## aro-1 – Pentafunctional AROM polypeptide in Neurospora crassa

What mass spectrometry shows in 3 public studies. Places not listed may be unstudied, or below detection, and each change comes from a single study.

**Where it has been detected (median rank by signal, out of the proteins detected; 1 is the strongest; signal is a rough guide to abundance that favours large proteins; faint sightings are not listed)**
- mycelium: no. 79 of 3600 (1 study)
- cultured cells: no. 110 of 3200 (2 studies, 31 to 190)
- conidia: no. 140 of 3600 (1 study)